== Staphylococcus aureus esxA Type VII secretion system extracellular protein A [Q2G189] ==

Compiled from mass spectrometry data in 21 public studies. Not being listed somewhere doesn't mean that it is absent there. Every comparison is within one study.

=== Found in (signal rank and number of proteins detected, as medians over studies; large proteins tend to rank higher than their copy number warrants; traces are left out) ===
- cultured cells | no. 300 of 1400 (17 studies, middle half 210 to 600)

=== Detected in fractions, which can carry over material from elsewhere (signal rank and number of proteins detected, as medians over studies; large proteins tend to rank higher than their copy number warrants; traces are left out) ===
- cultured cells, culture medium | no. 20 of 950 (2 studies, 15 to 25)

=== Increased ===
- nanopillar surface NW-850-5 vs smooth titanium control surface, in Staphylococcus aureus Newman cells recovered from titanium discs after 24 h: 2.5-fold (n=3)
- 6 h vs 3 h of growth, in cells of Staphylococcus aureus USA300 LAC grown in TSB: 1.9-fold (n=4)
- growth in milk vs growth on bovine serum, in Staphylococcus aureus JE2 (MRSA) cultures grown on agar: 3.2-fold (n=5)

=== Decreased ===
- xdrA mutant vs wild type, stationary phase (15 h), in secreted proteins (TCA-precipitated culture supernatant) of Staphylococcus aureus USA300 LAC grown in TSB for 15 h: 1.8-fold (n=3)
- crizotinib (0.5x MIC, 1 h) vs untreated, in S. aureus Newman cultured in TSB: 2.3-fold (n=3)
- crizotinib (0.5x MIC, 2 h) vs untreated, in S. aureus Newman cultured in TSB: 2.7-fold (n=3)
- ciprofloxacin-resistant vs ciprofloxacin-sensitive strain, both in TSB medium, in ciprofloxacin-resistant Staphylococcus aureus (strain NCTC 8325 background) vs ciprofloxacin-sensitive Staphylococcus aureus (strain NCTC 8325 background): 4-fold (n=3)
- monensin-resistant mutant 2 vs susceptible parent strain, in Staphylococcus aureus USA300 JE2 strains grown in Mueller-Hinton broth: 1.6-fold (n=2)
- monensin-resistant mutant 3 vs susceptible parent strain, in Staphylococcus aureus USA300 JE2 strains grown in Mueller-Hinton broth: 1.6-fold (n=2)
- monensin-resistant mutant 4 vs susceptible parent strain, in Staphylococcus aureus USA300 JE2 strains grown in Mueller-Hinton broth: 1.6-fold (n=2)
- 3.13 µM I16 vs DMSO, exponential phase, in Staphylococcus aureus NCTC 8325 cultures in exponential growth phase: 1.9-fold (n=3)
- 16 h vs 3 h of growth, in secreted proteins from Staphylococcus aureus USA300 LAC cultures grown in TSB: 2.9-fold (n=4)
- growth on bovine serum vs growth on BHI, in Staphylococcus aureus JE2 (MRSA) cultures grown on agar: 8.7-fold (n=5)
- growth in milk vs growth on BHI, in Staphylococcus aureus JE2 (MRSA) cultures grown on agar: 3-fold (n=5)
- TiO2 nanotube surface vs plain 3D-printed titanium surface, in Staphylococcus aureus NCTC 8325 bacteria adhered to 3D-printed Ti-6Al-4V ELI surfaces for 8 h: 2.9-fold (n=3)